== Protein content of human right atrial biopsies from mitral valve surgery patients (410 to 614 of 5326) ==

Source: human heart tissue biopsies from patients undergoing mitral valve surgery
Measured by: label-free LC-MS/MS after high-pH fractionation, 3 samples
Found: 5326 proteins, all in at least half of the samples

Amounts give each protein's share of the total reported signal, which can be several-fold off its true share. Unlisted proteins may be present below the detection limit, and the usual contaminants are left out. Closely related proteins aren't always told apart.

{"rank": 410, "symbol": "APOB", "protein_id": "P04114", "protein_name": "Apolipoprotein B-100", "amount (%)": 0.037}
{"rank": 411, "symbol": "CCT7", "protein_id": "Q99832", "protein_name": "T-complex protein 1 subunit eta", "amount (%)": 0.037}
{"rank": 412, "symbol": "HIBCH", "protein_id": "Q6NVY1", "protein_name": "3-hydroxyisobutyryl-CoA hydrolase, mitochondrial", "amount (%)": 0.037}
{"rank": 413, "symbol": "ST13", "protein_id": "P50502", "protein_name": "Hsc70-interacting protein", "amount (%)": 0.037}
{"rank": 414, "symbol": "ECI1", "protein_id": "P42126", "protein_name": "Enoyl-CoA delta isomerase 1, mitochondrial", "amount (%)": 0.037}
{"rank": 415, "symbol": "PDCD6IP", "protein_id": "Q8WUM4", "protein_name": "Programmed cell death 6-interacting protein", "amount (%)": 0.037}
{"rank": 416, "symbol": "CTSB", "protein_id": "P07858", "protein_name": "Cathepsin B", "amount (%)": 0.037}
{"rank": 417, "symbol": "DDT/DDTL", "protein_id": "P30046", "protein_name": "D-dopachrome decarboxylase", "amount (%)": 0.036}
{"rank": 418, "symbol": "BGN", "protein_id": "P21810", "protein_name": "Biglycan", "amount (%)": 0.036}
{"rank": 419, "symbol": "TGFBI", "protein_id": "Q15582", "protein_name": "Transforming growth factor-beta-induced protein ig-h3", "amount (%)": 0.036}
{"rank": 420, "symbol": "TALDO1", "protein_id": "P37837", "protein_name": "Transaldolase", "amount (%)": 0.036}
{"rank": 421, "symbol": "EPB41L2", "protein_id": "O43491", "protein_name": "Band 4.1-like protein 2", "amount (%)": 0.036}
{"rank": 422, "symbol": "LONP1", "protein_id": "P36776", "protein_name": "Lon protease homolog, mitochondrial", "amount (%)": 0.036}
{"rank": 423, "symbol": "COQ8A", "protein_id": "ENSP00000355741", "protein_name": "aarF domain containing kinase 3", "amount (%)": 0.036}
{"rank": 424, "symbol": "ASAH1", "protein_id": "Q13510", "protein_name": "Acid ceramidase", "amount (%)": 0.036}
{"rank": 425, "symbol": "IVD", "protein_id": "ENSP00000418397", "protein_name": "isovaleryl-CoA dehydrogenase", "amount (%)": 0.035}
{"rank": 426, "symbol": "PDLIM1", "protein_id": "O00151", "protein_name": "PDZ and LIM domain protein 1", "amount (%)": 0.035}
{"rank": 427, "symbol": "CCT5", "protein_id": "P48643", "protein_name": "T-complex protein 1 subunit epsilon", "amount (%)": 0.035}
{"rank": 428, "symbol": "CAV1", "protein_id": "Q03135", "protein_name": "Caveolin-1", "amount (%)": 0.035}
{"rank": 429, "symbol": "FASN", "protein_id": "P49327", "protein_name": "Fatty acid synthase", "amount (%)": 0.035}
{"rank": 430, "symbol": "NDUFB4", "protein_id": "O95168", "protein_name": "NADH dehydrogenase [ubiquinone] 1 beta subcomplex subunit 4", "amount (%)": 0.035}
{"rank": 431, "symbol": "HAGH", "protein_id": "Q16775", "protein_name": "Hydroxyacylglutathione hydrolase, mitochondrial", "amount (%)": 0.035}
{"rank": 432, "symbol": "UNC45B", "protein_id": "Q8IWX7", "protein_name": "Protein unc-45 homolog B", "amount (%)": 0.035}
{"rank": 433, "symbol": "TCP1", "protein_id": "P17987", "protein_name": "T-complex protein 1 subunit alpha", "amount (%)": 0.035}
{"rank": 434, "symbol": "HSPA4", "protein_id": "P34932", "protein_name": "Heat shock 70 kDa protein 4", "amount (%)": 0.034}
{"rank": 435, "symbol": "HNRNPU", "protein_id": "ENSP00000283179", "protein_name": "heterogeneous nuclear ribonucleoprotein U (scaffold attachment factor A)", "amount (%)": 0.034}
{"rank": 436, "symbol": "PTGES2", "protein_id": "Q9H7Z7", "protein_name": "Prostaglandin E synthase 2", "amount (%)": 0.034}
{"rank": 437, "symbol": "F2", "protein_id": "P00734", "protein_name": "Prothrombin", "amount (%)": 0.034}
{"rank": 438, "symbol": "EIF5A", "protein_id": "P63241", "protein_name": "Eukaryotic translation initiation factor 5A-1", "amount (%)": 0.034}
{"rank": 439, "symbol": "ITIH4", "protein_id": "Q14624", "protein_name": "Inter-alpha-trypsin inhibitor heavy chain H4", "amount (%)": 0.034}
{"rank": 440, "symbol": "PPIB", "protein_id": "P23284", "protein_name": "Peptidyl-prolyl cis-trans isomerase B", "amount (%)": 0.034}
{"rank": 441, "symbol": "LETM1", "protein_id": "O95202", "protein_name": "Mitochondrial proton/calcium exchanger protein", "amount (%)": 0.034}
{"rank": 442, "symbol": "CCT2", "protein_id": "P78371", "protein_name": "T-complex protein 1 subunit beta", "amount (%)": 0.034}
{"rank": 443, "symbol": "HSPB2", "protein_id": "Q16082", "protein_name": "Heat shock protein beta-2", "amount (%)": 0.034}
{"rank": 444, "symbol": "NCL", "protein_id": "P19338", "protein_name": "Nucleolin", "amount (%)": 0.033}
{"rank": 445, "symbol": "RPN1", "protein_id": "P04843", "protein_name": "Dolichyl-diphosphooligosaccharide--protein glycosyltransferase subunit 1", "amount (%)": 0.033}
{"rank": 446, "symbol": "VPS11", "protein_id": "ENSP00000481126", "protein_name": "vacuolar protein sorting 11 homolog (S. cerevisiae)", "amount (%)": 0.033}
{"rank": 447, "symbol": "NDUFA13", "protein_id": "Q9P0J0", "protein_name": "NADH dehydrogenase [ubiquinone] 1 alpha subcomplex subunit 13", "amount (%)": 0.033}
{"rank": 448, "symbol": "PCBP1", "protein_id": "Q15365", "protein_name": "Poly(rC)-binding protein 1", "amount (%)": 0.033}
{"rank": 449, "symbol": "GSTK1", "protein_id": "Q9Y2Q3", "protein_name": "Glutathione S-transferase kappa 1", "amount (%)": 0.033}
{"rank": 450, "symbol": "HNRNPA1/HNRNPA1L2", "protein_id": "P09651", "protein_name": "Heterogeneous nuclear ribonucleoprotein A1", "amount (%)": 0.033}
{"rank": 451, "symbol": "PKP2", "protein_id": "Q99959", "protein_name": "Plakophilin-2", "amount (%)": 0.033}
{"rank": 452, "symbol": "CCT4", "protein_id": "P50991", "protein_name": "T-complex protein 1 subunit delta", "amount (%)": 0.033}
{"rank": 453, "symbol": "ANKRD1", "protein_id": "Q15327", "protein_name": "Ankyrin repeat domain-containing protein 1", "amount (%)": 0.033}
{"rank": 454, "symbol": "GNB1", "protein_id": "P62873", "protein_name": "Guanine nucleotide-binding protein G(I)/G(S)/G(T) subunit beta-1", "amount (%)": 0.033}
{"rank": 455, "symbol": "ORM2", "protein_id": "P19652", "protein_name": "Alpha-1-acid glycoprotein 2", "amount (%)": 0.032}
{"rank": 456, "symbol": "WARS1", "protein_id": "P23381", "protein_name": "Tryptophan--tRNA ligase, cytoplasmic", "amount (%)": 0.032}
{"rank": 457, "symbol": "YWHAQ", "protein_id": "P27348", "protein_name": "14-3-3 protein theta", "amount (%)": 0.032}
{"rank": 458, "symbol": "PPP1CB", "protein_id": "P62140", "protein_name": "Serine/threonine-protein phosphatase PP1-beta catalytic subunit", "amount (%)": 0.032}
{"rank": 459, "symbol": "NDUFB7", "protein_id": "P17568", "protein_name": "NADH dehydrogenase [ubiquinone] 1 beta subcomplex subunit 7", "amount (%)": 0.032}
{"rank": 460, "symbol": "KTN1", "protein_id": "Q86UP2", "protein_name": "Kinectin", "amount (%)": 0.032}
{"rank": 461, "symbol": "NDUFS8", "protein_id": "O00217", "protein_name": "NADH dehydrogenase [ubiquinone] iron-sulfur protein 8, mitochondrial", "amount (%)": 0.032}
{"rank": 462, "symbol": "LAMB2", "protein_id": "P55268", "protein_name": "Laminin subunit beta-2", "amount (%)": 0.032}
{"rank": 463, "symbol": "ACOT13", "protein_id": "Q9NPJ3", "protein_name": "Acyl-coenzyme A thioesterase 13", "amount (%)": 0.031}
{"rank": 464, "symbol": "PPP1R12B", "protein_id": "O60237", "protein_name": "Protein phosphatase 1 regulatory subunit 12B", "amount (%)": 0.031}
{"rank": 465, "symbol": "CLIC4", "protein_id": "Q9Y696", "protein_name": "Chloride intracellular channel protein 4", "amount (%)": 0.031}
{"rank": 466, "symbol": "RAP1A", "protein_id": "P62834", "protein_name": "Ras-related protein Rap-1A", "amount (%)": 0.031}
{"rank": 467, "symbol": "CSRP1", "protein_id": "P21291", "protein_name": "Cysteine and glycine-rich protein 1", "amount (%)": 0.031}
{"rank": 468, "symbol": "GANAB", "protein_id": "Q14697", "protein_name": "Neutral alpha-glucosidase AB", "amount (%)": 0.031}
{"rank": 469, "symbol": "LAMA2", "protein_id": "P24043", "protein_name": "Laminin subunit alpha-2", "amount (%)": 0.031}
{"rank": 470, "symbol": "S100A10", "protein_id": "P60903", "protein_name": "Protein S100-A10", "amount (%)": 0.031}
{"rank": 471, "symbol": "SEPTIN2", "protein_id": "Q15019", "protein_name": "Septin-2", "amount (%)": 0.03}
{"rank": 472, "symbol": "TLN2", "protein_id": "Q9Y4G6", "protein_name": "Talin-2", "amount (%)": 0.03}
{"rank": 473, "symbol": "CAST", "protein_id": "ENSP00000379157", "protein_name": "calpastatin", "amount (%)": 0.03}
{"rank": 474, "symbol": "ITIH1", "protein_id": "P19827", "protein_name": "Inter-alpha-trypsin inhibitor heavy chain H1", "amount (%)": 0.03}
{"rank": 475, "symbol": "ARHGAP1", "protein_id": "Q07960", "protein_name": "Rho GTPase-activating protein 1", "amount (%)": 0.03}
{"rank": 476, "symbol": "IQGAP1", "protein_id": "P46940", "protein_name": "Ras GTPase-activating-like protein IQGAP1", "amount (%)": 0.03}
{"rank": 477, "symbol": "REEP5", "protein_id": "Q00765", "protein_name": "Receptor expression-enhancing protein 5", "amount (%)": 0.03}
{"rank": 478, "symbol": "MYOZ2", "protein_id": "Q9NPC6", "protein_name": "Myozenin-2", "amount (%)": 0.03}
{"rank": 479, "symbol": "ATP5J2-PTCD1", "protein_id": "ENSP00000400168", "protein_name": "ATP5J2-PTCD1 readthrough", "amount (%)": 0.03}
{"rank": 480, "symbol": "TUBB", "protein_id": "P07437", "protein_name": "Tubulin beta chain", "amount (%)": 0.03}
{"rank": 481, "symbol": "ITGB1", "protein_id": "P05556", "protein_name": "Integrin beta-1", "amount (%)": 0.03}
{"rank": 482, "symbol": "TPT1", "protein_id": "ENSP00000477781", "protein_name": "tumor protein, translationally-controlled 1", "amount (%)": 0.03}
{"rank": 483, "symbol": "CSTB", "protein_id": "P04080", "protein_name": "Cystatin-B", "amount (%)": 0.03}
{"rank": 484, "symbol": "MYO1C", "protein_id": "ENSP00000352834", "protein_name": "myosin IC", "amount (%)": 0.03}
{"rank": 485, "symbol": "ACTN1", "protein_id": "P12814", "protein_name": "Alpha-actinin-1", "amount (%)": 0.03}
{"rank": 486, "symbol": "SERPING1", "protein_id": "P05155", "protein_name": "Plasma protease C1 inhibitor", "amount (%)": 0.03}
{"rank": 487, "symbol": "CES1", "protein_id": "P23141", "protein_name": "Liver carboxylesterase 1", "amount (%)": 0.029}
{"rank": 488, "symbol": "FABP4", "protein_id": "P15090", "protein_name": "Fatty acid-binding protein, adipocyte", "amount (%)": 0.029}
{"rank": 489, "symbol": "COQ9", "protein_id": "O75208", "protein_name": "Ubiquinone biosynthesis protein COQ9, mitochondrial", "amount (%)": 0.029}
{"rank": 490, "symbol": "YWHAB", "protein_id": "P31946", "protein_name": "14-3-3 protein beta/alpha", "amount (%)": 0.029}
{"rank": 491, "symbol": "PSMC4", "protein_id": "P43686", "protein_name": "26S proteasome regulatory subunit 6B", "amount (%)": 0.029}
{"rank": 492, "symbol": "DSP", "protein_id": "P15924", "protein_name": "Desmoplakin", "amount (%)": 0.029}
{"rank": 493, "symbol": "SNTA1", "protein_id": "Q13424", "protein_name": "Alpha-1-syntrophin", "amount (%)": 0.029}
{"rank": 494, "symbol": "AHCY", "protein_id": "P23526", "protein_name": "Adenosylhomocysteinase", "amount (%)": 0.029}
{"rank": 495, "symbol": "MMUT", "protein_id": "P22033", "protein_name": "Methylmalonyl-CoA mutase, mitochondrial", "amount (%)": 0.029}
{"rank": 496, "symbol": "PRKACA", "protein_id": "P17612", "protein_name": "cAMP-dependent protein kinase catalytic subunit alpha", "amount (%)": 0.029}
{"rank": 497, "symbol": "QDPR", "protein_id": "P09417", "protein_name": "Dihydropteridine reductase", "amount (%)": 0.029}
{"rank": 498, "symbol": "FAM162A", "protein_id": "Q96A26", "protein_name": "Protein FAM162A", "amount (%)": 0.029}
{"rank": 499, "symbol": "NDUFC2/NDUFC2-KCTD14", "protein_id": "O95298", "protein_name": "NADH dehydrogenase [ubiquinone] 1 subunit C2", "amount (%)": 0.029}
{"rank": 500, "symbol": "PDIA6", "protein_id": "Q15084", "protein_name": "Protein disulfide-isomerase A6", "amount (%)": 0.028}
{"rank": 501, "symbol": "UCHL1", "protein_id": "P09936", "protein_name": "Ubiquitin carboxyl-terminal hydrolase isozyme L1", "amount (%)": 0.028}
{"rank": 502, "symbol": "CAPZA2", "protein_id": "P47755", "protein_name": "F-actin-capping protein subunit alpha-2", "amount (%)": 0.028}
{"rank": 503, "symbol": "HNRNPA3", "protein_id": "P51991", "protein_name": "Heterogeneous nuclear ribonucleoprotein A3", "amount (%)": 0.028}
{"rank": 504, "symbol": "HSPA6", "protein_id": "P17066", "protein_name": "Heat shock 70 kDa protein 6", "amount (%)": 0.028}
{"rank": 505, "symbol": "KGD4", "protein_id": "P82909", "protein_name": "Alpha-ketoglutarate dehydrogenase component 4", "amount (%)": 0.028}
{"rank": 506, "symbol": "CLU", "protein_id": "P10909", "protein_name": "Clusterin", "amount (%)": 0.028}
{"rank": 507, "symbol": "MYLK3", "protein_id": "Q32MK0", "protein_name": "Myosin light chain kinase 3", "amount (%)": 0.028}
{"rank": 508, "symbol": "COX6A2", "protein_id": "Q02221", "protein_name": "Cytochrome c oxidase subunit 6A2, mitochondrial", "amount (%)": 0.028}
{"rank": 509, "symbol": "DCN", "protein_id": "P07585", "protein_name": "Decorin", "amount (%)": 0.028}
{"rank": 510, "symbol": "ISOC2", "protein_id": "Q96AB3", "protein_name": "Isochorismatase domain-containing protein 2", "amount (%)": 0.028}
{"rank": 511, "symbol": "ATIC", "protein_id": "P31939", "protein_name": "Bifunctional purine biosynthesis protein ATIC", "amount (%)": 0.028}
{"rank": 512, "symbol": "PITRM1", "protein_id": "Q5JRX3", "protein_name": "Presequence protease, mitochondrial", "amount (%)": 0.028}
{"rank": 513, "symbol": "C1QBP", "protein_id": "Q07021", "protein_name": "Complement component 1 Q subcomponent-binding protein, mitochondrial", "amount (%)": 0.027}
{"rank": 514, "symbol": "LAMC1", "protein_id": "P11047", "protein_name": "Laminin subunit gamma-1", "amount (%)": 0.027}
{"rank": 515, "symbol": "SORBS1", "protein_id": "Q9BX66", "protein_name": "Sorbin and SH3 domain-containing protein 1", "amount (%)": 0.027}
{"rank": 516, "symbol": "GSR", "protein_id": "P00390", "protein_name": "Glutathione reductase, mitochondrial", "amount (%)": 0.027}
{"rank": 517, "symbol": "IDH1", "protein_id": "O75874", "protein_name": "Isocitrate dehydrogenase [NADP] cytoplasmic", "amount (%)": 0.027}
{"rank": 518, "symbol": "COQ6", "protein_id": "Q9Y2Z9", "protein_name": "Ubiquinone biosynthesis monooxygenase COQ6, mitochondrial", "amount (%)": 0.027}
{"rank": 519, "symbol": "LGALS3", "protein_id": "P17931", "protein_name": "Galectin-3", "amount (%)": 0.027}
{"rank": 520, "symbol": "TXNRD1", "protein_id": "Q16881", "protein_name": "Thioredoxin reductase 1, cytoplasmic", "amount (%)": 0.027}
{"rank": 521, "symbol": "DAG1", "protein_id": "ENSP00000442600", "protein_name": "dystroglycan 1 (dystrophin-associated glycoprotein 1)", "amount (%)": 0.027}
{"rank": 522, "symbol": "RPL4", "protein_id": "P36578", "protein_name": "Large ribosomal subunit protein uL4", "amount (%)": 0.027}
{"rank": 523, "symbol": "TST", "protein_id": "Q16762", "protein_name": "Thiosulfate sulfurtransferase", "amount (%)": 0.027}
{"rank": 524, "symbol": "DCXR", "protein_id": "Q7Z4W1", "protein_name": "L-xylulose reductase", "amount (%)": 0.027}
{"rank": 525, "symbol": "CAMK2B", "protein_id": "Q13554", "protein_name": "Calcium/calmodulin-dependent protein kinase type II subunit beta", "amount (%)": 0.027}
{"rank": 526, "symbol": "TRAPPC9", "protein_id": "ENSP00000373979", "protein_name": "trafficking protein particle complex 9", "amount (%)": 0.027}
{"rank": 527, "symbol": "SGCD", "protein_id": "Q92629", "protein_name": "Delta-sarcoglycan", "amount (%)": 0.027}
{"rank": 528, "symbol": "RTN4", "protein_id": "Q9NQC3", "protein_name": "Reticulon-4", "amount (%)": 0.027}
{"rank": 529, "symbol": "RPLP2", "protein_id": "P05387", "protein_name": "Large ribosomal subunit protein P2", "amount (%)": 0.027}
{"rank": 530, "symbol": "CBR1", "protein_id": "P16152", "protein_name": "Carbonyl reductase [NADPH] 1", "amount (%)": 0.026}
{"rank": 531, "symbol": "ENSP00000381992", "protein_id": "ENSP00000381992", "protein_name": "septin 7", "amount (%)": 0.026}
{"rank": 532, "symbol": "CAMK2D", "protein_id": "Q13557", "protein_name": "Calcium/calmodulin-dependent protein kinase type II subunit delta", "amount (%)": 0.026}
{"rank": 533, "symbol": "APOOL", "protein_id": "Q6UXV4", "protein_name": "MICOS complex subunit MIC27", "amount (%)": 0.026}
{"rank": 534, "symbol": "S100A11", "protein_id": "P31949", "protein_name": "Protein S100-A11", "amount (%)": 0.026}
{"rank": 535, "symbol": "CNDP2", "protein_id": "Q96KP4", "protein_name": "Cytosolic non-specific dipeptidase", "amount (%)": 0.026}
{"rank": 536, "symbol": "KPNB1", "protein_id": "Q14974", "protein_name": "Importin subunit beta-1", "amount (%)": 0.026}
{"rank": 537, "symbol": "ATAD1", "protein_id": "Q8NBU5", "protein_name": "Outer mitochondrial transmembrane helix translocase", "amount (%)": 0.026}
{"rank": 538, "symbol": "ABHD10", "protein_id": "Q9NUJ1", "protein_name": "Palmitoyl-protein thioesterase ABHD10, mitochondrial", "amount (%)": 0.026}
{"rank": 539, "symbol": "MYBPHL", "protein_id": "A2RUH7", "protein_name": "Myosin-binding protein H-like", "amount (%)": 0.026}
{"rank": 540, "symbol": "MUSTN1", "protein_id": "Q8IVN3", "protein_name": "Musculoskeletal embryonic nuclear protein 1", "amount (%)": 0.026}
{"rank": 541, "symbol": "SOD2", "protein_id": "P04179", "protein_name": "Superoxide dismutase [Mn], mitochondrial", "amount (%)": 0.026}
{"rank": 542, "symbol": "GDI1", "protein_id": "P31150", "protein_name": "Rab GDP dissociation inhibitor alpha", "amount (%)": 0.025}
{"rank": 543, "symbol": "FERMT2", "protein_id": "Q96AC1", "protein_name": "Fermitin family homolog 2", "amount (%)": 0.025}
{"rank": 544, "symbol": "GYG1", "protein_id": "P46976", "protein_name": "Glycogenin-1", "amount (%)": 0.025}
{"rank": 545, "symbol": "TUBB2B", "protein_id": "Q9BVA1", "protein_name": "Tubulin beta-2B chain", "amount (%)": 0.025}
{"rank": 546, "symbol": "XRCC6", "protein_id": "P12956", "protein_name": "X-ray repair cross-complementing protein 6", "amount (%)": 0.025}
{"rank": 547, "symbol": "CA2", "protein_id": "P00918", "protein_name": "Carbonic anhydrase 2", "amount (%)": 0.025}
{"rank": 548, "symbol": "PSMA7", "protein_id": "O14818", "protein_name": "Proteasome subunit alpha type-7", "amount (%)": 0.025}
{"rank": 549, "symbol": "AZGP1", "protein_id": "P25311", "protein_name": "Zinc-alpha-2-glycoprotein", "amount (%)": 0.025}
{"rank": 550, "symbol": "NDUFS7", "protein_id": "O75251", "protein_name": "NADH dehydrogenase [ubiquinone] iron-sulfur protein 7, mitochondrial", "amount (%)": 0.025}
{"rank": 551, "symbol": "ARHGDIA", "protein_id": "P52565", "protein_name": "Rho GDP-dissociation inhibitor 1", "amount (%)": 0.024}
{"rank": 552, "symbol": "CD36", "protein_id": "P16671", "protein_name": "Platelet glycoprotein 4", "amount (%)": 0.024}
{"rank": 553, "symbol": "RPL6", "protein_id": "Q02878", "protein_name": "Large ribosomal subunit protein eL6", "amount (%)": 0.024}
{"rank": 554, "symbol": "NDUFB6", "protein_id": "O95139", "protein_name": "NADH dehydrogenase [ubiquinone] 1 beta subcomplex subunit 6", "amount (%)": 0.024}
{"rank": 555, "symbol": "LTA4H", "protein_id": "P09960", "protein_name": "Leukotriene A-4 hydrolase", "amount (%)": 0.024}
{"rank": 556, "symbol": "SERPINF1", "protein_id": "P36955", "protein_name": "Pigment epithelium-derived factor", "amount (%)": 0.024}
{"rank": 557, "symbol": "PTGFRN", "protein_id": "Q9P2B2", "protein_name": "Prostaglandin F2 receptor negative regulator", "amount (%)": 0.024}
{"rank": 558, "symbol": "H1-4", "protein_id": "P10412", "protein_name": "Histone H1.4", "amount (%)": 0.024}
{"rank": 559, "symbol": "AFM", "protein_id": "P43652", "protein_name": "Afamin", "amount (%)": 0.024}
{"rank": 560, "symbol": "SAMM50", "protein_id": "Q9Y512", "protein_name": "Sorting and assembly machinery component 50 homolog", "amount (%)": 0.024}
{"rank": 561, "symbol": "MLIP", "protein_id": "Q5VWP3", "protein_name": "Muscular LMNA-interacting protein", "amount (%)": 0.024}
{"rank": 562, "symbol": "SELENBP1", "protein_id": "Q13228", "protein_name": "Methanethiol oxidase", "amount (%)": 0.024}
{"rank": 563, "symbol": "ANXA7", "protein_id": "P20073", "protein_name": "Annexin A7", "amount (%)": 0.024}
{"rank": 564, "symbol": "MFAP4", "protein_id": "P55083", "protein_name": "Microfibril-associated glycoprotein 4", "amount (%)": 0.024}
{"rank": 565, "symbol": "BAG3", "protein_id": "O95817", "protein_name": "BAG family molecular chaperone regulator 3", "amount (%)": 0.024}
{"rank": 566, "symbol": "GPX3", "protein_id": "P22352", "protein_name": "Glutathione peroxidase 3", "amount (%)": 0.024}
{"rank": 567, "symbol": "RPSA", "protein_id": "P08865", "protein_name": "Small ribosomal subunit protein uS2", "amount (%)": 0.024}
{"rank": 568, "symbol": "DDAH2", "protein_id": "O95865", "protein_name": "Putative hydrolase DDAH2", "amount (%)": 0.024}
{"rank": 569, "symbol": "ILK", "protein_id": "Q13418", "protein_name": "Scaffold protein ILK", "amount (%)": 0.024}
{"rank": 570, "symbol": "CMYA5", "protein_id": "Q8N3K9", "protein_name": "Cardiomyopathy-associated protein 5", "amount (%)": 0.024}
{"rank": 571, "symbol": "PSMA6", "protein_id": "P60900", "protein_name": "Proteasome subunit alpha type-6", "amount (%)": 0.023}
{"rank": 572, "symbol": "NCAM1", "protein_id": "ENSP00000480132", "protein_name": "neural cell adhesion molecule 1", "amount (%)": 0.023}
{"rank": 573, "symbol": "CAPNS1", "protein_id": "P04632", "protein_name": "Calpain small subunit 1", "amount (%)": 0.023}
{"rank": 574, "symbol": "HNRNPD", "protein_id": "Q14103", "protein_name": "Heterogeneous nuclear ribonucleoprotein D0", "amount (%)": 0.023}
{"rank": 575, "symbol": "HSPA2", "protein_id": "P54652", "protein_name": "Heat shock-related 70 kDa protein 2", "amount (%)": 0.023}
{"rank": 576, "symbol": "EEF1D", "protein_id": "ENSP00000410059", "protein_name": "eukaryotic translation elongation factor 1 delta (guanine nucleotide exchange protein)", "amount (%)": 0.023}
{"rank": 577, "symbol": "PHPT1", "protein_id": "Q9NRX4", "protein_name": "14 kDa phosphohistidine phosphatase", "amount (%)": 0.023}
{"rank": 578, "symbol": "TXNRD2", "protein_id": "Q9NNW7", "protein_name": "Thioredoxin reductase 2, mitochondrial", "amount (%)": 0.023}
{"rank": 579, "symbol": "TOMM70", "protein_id": "O94826", "protein_name": "Mitochondrial import receptor subunit TOM70", "amount (%)": 0.023}
{"rank": 580, "symbol": "FN1", "protein_id": "P02751", "protein_name": "Fibronectin", "amount (%)": 0.023}
{"rank": 581, "symbol": "TRAP1", "protein_id": "Q12931", "protein_name": "Heat shock protein 75 kDa, mitochondrial", "amount (%)": 0.023}
{"rank": 582, "symbol": "ENO2", "protein_id": "P09104", "protein_name": "Gamma-enolase", "amount (%)": 0.023}
{"rank": 583, "symbol": "RAN", "protein_id": "P62826", "protein_name": "GTP-binding nuclear protein Ran", "amount (%)": 0.023}
{"rank": 584, "symbol": "RPS3A", "protein_id": "P61247", "protein_name": "Small ribosomal subunit protein eS1", "amount (%)": 0.023}
{"rank": 585, "symbol": "C7", "protein_id": "P10643", "protein_name": "Complement component C7", "amount (%)": 0.023}
{"rank": 586, "symbol": "ISOC1", "protein_id": "Q96CN7", "protein_name": "Isochorismatase domain-containing protein 1", "amount (%)": 0.023}
{"rank": 587, "symbol": "DDB1", "protein_id": "Q16531", "protein_name": "DNA damage-binding protein 1", "amount (%)": 0.023}
{"rank": 588, "symbol": "APOC1", "protein_id": "P02654", "protein_name": "Apolipoprotein C-I", "amount (%)": 0.023}
{"rank": 589, "symbol": "MTX2", "protein_id": "O75431", "protein_name": "Metaxin-2", "amount (%)": 0.022}
{"rank": 590, "symbol": "ALDH1B1", "protein_id": "P30837", "protein_name": "Aldehyde dehydrogenase X, mitochondrial", "amount (%)": 0.022}
{"rank": 591, "symbol": "DEFA1/DEFA3", "protein_id": "P59665", "protein_name": "Neutrophil defensin 1", "amount (%)": 0.022}
{"rank": 592, "symbol": "ANXA4", "protein_id": "P09525", "protein_name": "Annexin A4", "amount (%)": 0.022}
{"rank": 593, "symbol": "KIF5B", "protein_id": "P33176", "protein_name": "Kinesin-1 heavy chain", "amount (%)": 0.022}
{"rank": 594, "symbol": "RPL7", "protein_id": "P18124", "protein_name": "Large ribosomal subunit protein uL30", "amount (%)": 0.022}
{"rank": 595, "symbol": "OLA1", "protein_id": "Q9NTK5", "protein_name": "Obg-like ATPase 1", "amount (%)": 0.022}
{"rank": 596, "symbol": "CD59", "protein_id": "P13987", "protein_name": "CD59 glycoprotein", "amount (%)": 0.022}
{"rank": 597, "symbol": "ANK3", "protein_id": "Q12955", "protein_name": "Ankyrin-3", "amount (%)": 0.022}
{"rank": 598, "symbol": "LDHD", "protein_id": "Q86WU2", "protein_name": "Probable D-lactate dehydrogenase, mitochondrial", "amount (%)": 0.022}
{"rank": 599, "symbol": "PSMA2", "protein_id": "P25787", "protein_name": "Proteasome subunit alpha type-2", "amount (%)": 0.022}
{"rank": 600, "symbol": "ATP1A1", "protein_id": "P05023", "protein_name": "Sodium/potassium-transporting ATPase subunit alpha-1", "amount (%)": 0.022}
{"rank": 601, "symbol": "GYS1", "protein_id": "P13807", "protein_name": "Glycogen [starch] synthase, muscle", "amount (%)": 0.022}
{"rank": 602, "symbol": "PSMA1", "protein_id": "P25786", "protein_name": "Proteasome subunit alpha type-1", "amount (%)": 0.022}
{"rank": 603, "symbol": "HRG", "protein_id": "P04196", "protein_name": "Histidine-rich glycoprotein", "amount (%)": 0.022}
{"rank": 604, "symbol": "HNRNPC", "protein_id": "P07910", "protein_name": "Heterogeneous nuclear ribonucleoproteins C1/C2", "amount (%)": 0.022}
{"rank": 605, "symbol": "EHD1", "protein_id": "ENSP00000479153", "protein_name": "EH-domain containing 1", "amount (%)": 0.022}
{"rank": 606, "symbol": "CKAP4", "protein_id": "Q07065", "protein_name": "Cytoskeleton-associated protein 4", "amount (%)": 0.022}
{"rank": 607, "symbol": "ATP1B1", "protein_id": "P05026", "protein_name": "Sodium/potassium-transporting ATPase subunit beta-1", "amount (%)": 0.022}
{"rank": 608, "symbol": "EPRS1", "protein_id": "P07814", "protein_name": "Bifunctional glutamate/proline--tRNA ligase", "amount (%)": 0.022}
{"rank": 609, "symbol": "CRIP1", "protein_id": "P50238", "protein_name": "Cysteine-rich protein 1", "amount (%)": 0.022}
{"rank": 610, "symbol": "MYL9", "protein_id": "P24844", "protein_name": "Myosin regulatory light polypeptide 9", "amount (%)": 0.021}
{"rank": 611, "symbol": "OCIAD1", "protein_id": "Q9NX40", "protein_name": "OCIA domain-containing protein 1", "amount (%)": 0.021}
{"rank": 612, "symbol": "NDUFB3", "protein_id": "O43676", "protein_name": "NADH dehydrogenase [ubiquinone] 1 beta subcomplex subunit 3", "amount (%)": 0.021}
{"rank": 613, "symbol": "FTH1", "protein_id": "P02794", "protein_name": "Ferritin heavy chain", "amount (%)": 0.021}
{"rank": 614, "symbol": "UBE2N", "protein_id": "P61088", "protein_name": "Ubiquitin-conjugating enzyme E2 N", "amount (%)": 0.021}